**Gallus gallus PPP1R8, FHA domain-containing protein**

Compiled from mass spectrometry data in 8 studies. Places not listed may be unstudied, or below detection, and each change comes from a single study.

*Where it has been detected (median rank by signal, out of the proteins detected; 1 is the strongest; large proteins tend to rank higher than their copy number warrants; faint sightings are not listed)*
- midbrain: no. 340 of 5800 (1 study)
- DT40 cells: no. 1400 of 5100 (2 studies, 1300 to 1400)
- chondrogenic micromass culture: no. 1600 of 5900 (1 study)
- bursa of Fabricius (Gallus gallus with Reticuloendotheliosis virus): no. 1800 of 5600 (1 study)
- liver: no. 3600 of 5300 (1 study)
- brain: no. 4000 of 6300 (1 study)

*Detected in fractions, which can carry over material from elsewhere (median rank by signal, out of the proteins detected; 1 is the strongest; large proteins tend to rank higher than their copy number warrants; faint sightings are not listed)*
- DT40 cells, chromatin: no. 1000 of 4200 (1 study)

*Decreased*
- day 15 vs day 1 of chondrogenic culture, in chondrogenic micromass cultures from chicken embryonic limb bud chondroprogenitor cells: 4× (n=3)
- day 6 vs day 1 of chondrogenic culture, in chondrogenic micromass cultures from chicken embryonic limb bud chondroprogenitor cells: 3.1× (n=3)

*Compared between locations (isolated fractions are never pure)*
- migrasomes (collagen) vs cell body, in Gallus gallus embryo cells: 2.1× lower (n=3)
- migrasomes (trypsin) vs cell body, in Gallus gallus embryo cells: 2.2× lower (n=2)